**Serum lipid composition of Cre-negative Plp1-iCKO-Myrf mice, 6 weeks after tamoxifen**

Serum was taken from Plp1-iCKO-Myrf mice that lack Cre. After tamoxifen these mice keep Myrf and their myelin, and they served as controls on standard chow. Lipids were extracted directly from a few microlitres of serum. They were profiled by direct-infusion tandem mass spectrometry covering glycerophospholipids, lysophospholipids and sphingomyelins.

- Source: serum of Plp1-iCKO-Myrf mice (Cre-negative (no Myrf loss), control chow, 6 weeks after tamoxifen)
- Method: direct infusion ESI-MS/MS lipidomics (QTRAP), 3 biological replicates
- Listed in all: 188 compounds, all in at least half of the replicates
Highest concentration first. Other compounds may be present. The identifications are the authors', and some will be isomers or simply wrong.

| molecule | seen in |
| --- | --- |
| PC 34:2 | 3/3 |
| PC 36:2 | 3/3 |
| LPC 16:0 | 3/3 |
| PC 36:4 | 3/3 |
| PC 34:1 | 3/3 |
| PC 38:6 | 3/3 |
| PC 36:3 | 3/3 |
| LPC 18:2 | 3/3 |
| PC 38:4 | 3/3 |
| LPC 18:0 | 3/3 |
| PI 38:4 | 3/3 |
| PC 40:6 | 3/3 |
| PC 38:5 | 3/3 |
| PC 36:1 | 3/3 |
| LPC 18:1 | 3/3 |
| SM 18:1;O2/24:1 | 3/3 |
| PC 38:3 | 3/3 |
| PC 32:0 | 3/3 |
| SM 18:1;O2/16:0 | 3/3 |
| PC 36:5 | 3/3 |
| PC 32:1 | 3/3 |
| PC 40:7 | 3/3 |
| LPC 20:4 | 3/3 |
| PE 38:6 | 3/3 |
| PC 34:3 | 3/3 |
| PE 38:4 | 3/3 |
| PI 36:4 | 3/3 |
| LPC 22:6 | 3/3 |
| PC O-36:2 | 3/3 |
| SM 18:1;O2/24:0 | 3/3 |
| PE 36:2 | 3/3 |
| PC 34:0 | 3/3 |
| PE 36:4 | 3/3 |
| PE 40:6 | 3/3 |
| PC 40:5 | 3/3 |
| PI 36:2 | 3/3 |
| PI 38:5 | 3/3 |
| PE 38:5 | 3/3 |
| PC O-38:2 | 3/3 |
| PC O-38:5 | 3/3 |
| PC O-36:4 | 3/3 |
| PE O-40:6 | 3/3 |
| PC O-34:2 | 3/3 |
| PC O-38:4 | 3/3 |
| LPC 20:3 | 3/3 |
| PE 34:2 | 3/3 |
| PC O-36:1 | 3/3 |
| PC O-34:1 | 3/3 |
| PC O-38:1 | 3/3 |
| SM 18:1;O2/18:0 | 3/3 |
| LPC 16:1 | 3/3 |
| PC O-38:6 | 3/3 |
| PC O-40:6 | 3/3 |
| PE 36:3 | 3/3 |
| PI 38:3 | 3/3 |
| DSM 22:0 | 3/3 |
| SM with a 16:1 acyl chain | 3/3 |
| LPE 16:0 | 3/3 |
| PC O-38:0 | 3/3 |
| PC 38:2 | 3/3 |
| LPC 20:5 | 3/3 |
| PC O-36:5 | 3/3 |
| PC 40:8 | 3/3 |
| PI 34:2 | 3/3 |
| PC 30:0 | 3/3 |
| PE 40:7 | 3/3 |
| PC O-36:3 | 3/3 |
| PC 38:0 | 3/3 |
| PC 40:4 | 3/3 |
| PC O-40:5 | 3/3 |
| PC 38:1 | 3/3 |
| PE O-38:4 | 3/3 |
| PI 36:3 | 3/3 |
| PE O-40:4 | 3/3 |
| PE O-38:6 | 3/3 |
| PC O-38:3 | 3/3 |
| PE O-40:5 | 3/3 |
| PE O-36:2 | 3/3 |
| PC O-32:0 | 3/3 |
| PE O-38:5 | 3/3 |
| LPE 18:2 | 3/3 |
| PE 34:1 | 3/3 |
| PC O-40:4 | 3/3 |
| SM 18:1;O2/18:1 | 3/3 |
| PC O-32:1 | 3/3 |
| PI 40:6 | 3/3 |
| PC O-40:2 | 3/3 |
| PC 36:0 | 3/3 |
| PC O-34:3 | 3/3 |
| PC 32:2 | 3/3 |
| PI 36:1 | 3/3 |
| PE 36:5 | 3/3 |
| PC 42:10 | 3/3 |
| PC O-40:3 | 3/3 |
| LPC 20:0 | 3/3 |
| PS 38:4 | 3/3 |
| PI 38:6 | 3/3 |
| LPC 22:5 | 3/3 |
| PE 36:0 | 3/3 |
| PE O-38:2 | 3/3 |
| LPE 22:6 | 3/3 |
| PE 36:1 | 3/3 |
| PS 40:6 | 3/3 |
| PE O-36:1 | 3/3 |
| PC O-34:0 | 3/3 |
| LPE 20:4 | 3/3 |
| PC 42:6 | 3/3 |
| PC 42:7 | 3/3 |
| LPE 18:1 | 3/3 |
| PC O-36:0 | 3/3 |
| PC 36:6 | 3/3 |
| PE 38:0 | 3/3 |
| LPC 20:1 | 3/3 |
| PC 30:1 | 2/3 |
| DSM 16:0 | 3/3 |
| PE O-36:4 | 3/3 |
| PS 36:1 | 3/3 |
| PC 40:2 | 3/3 |
| PC 42:9 | 3/3 |
| LPC 20:2 | 3/3 |
| LPC 18:3 | 3/3 |
| PI 36:5 | 3/3 |
| PC 34:4 | 3/3 |
| PI 34:1 | 3/3 |
| PI 40:0 | 3/3 |
| PE 38:3 | 3/3 |
| PI 40:5 | 3/3 |
| PE 40:5 | 3/3 |
| PC 40:3 | 3/3 |
| PE O-34:2 | 3/3 |
| PE O-36:3 | 2/3 |
| PE O-38:0 | 3/3 |
| PI 38:2 | 3/3 |
| PC 28:1 | 3/3 |
| PE O-34:1 | 3/3 |
| PC O-32:2 | 3/3 |
| PE 34:3 | 2/3 |
| PE O-38:1 | 2/3 |
| PE O-36:5 | 3/3 |
| PC 42:8 | 3/3 |
| PC O-34:4 | 3/3 |
| PE 40:8 | 3/3 |
| PC 42:11 | 3/3 |
| PI 40:4 | 2/3 |
| PS 38:6 | 3/3 |
| PE O-40:2 | 2/3 |
| PE 40:4 | 3/3 |
| PC 42:4 | 3/3 |
| PS 40:8 | 3/3 |
| PC 42:5 | 3/3 |
| PE 38:2 | 3/3 |
| PS 42:10 | 3/3 |
| PS 36:2 | 3/3 |
| PE 38:1 | 3/3 |
| PC 42:2 | 2/3 |
| PA 32:0 | 2/3 |
| PS 34:1 | 2/3 |
| PE 34:0 | 2/3 |
| PS 40:7 | 2/3 |
| PE O-40:3 | 2/3 |
| PE 32:0 | 2/3 |
| PE 42:7 | 2/3 |
| PE O-38:3 | 2/3 |
| PA 36:2 | 2/3 |
| PC 42:3 | 3/3 |
| PC 44:11 | 2/3 |
| PE O-34:0 | 2/3 |
| PI 34:3 | 2/3 |
| PC 44:12 | 3/3 |
| PA 34:2 | 3/3 |
| PS 40:5 | 2/3 |
| PA 34:3 | 2/3 |
| PC 44:7 | 2/3 |
| PC O-32:3 | 3/3 |
| PE 32:1 | 2/3 |
| PS 38:5 | 3/3 |
| PS 36:3 | 2/3 |
| PS 36:6 | 2/3 |
| PS 38:7 | 2/3 |
| PS O-36:0 | 2/3 |
| PE 42:8 | 2/3 |
| PE 44:11 | 2/3 |
| PE 42:3 | 2/3 |
| PC 44:4 | 2/3 |
| PI 38:0 | 3/3 |
| PC 44:3 | 2/3 |
| PI 40:7 | 2/3 |
| PS 40:1 | 2/3 |

PC 34:2 and PC 36:2, most likely carrying linoleate, lead the list, followed by LPC 16:0. This pattern is typical of plasma lipoproteins and albumin-bound lysolipids. PS and PA species are detected only at low levels.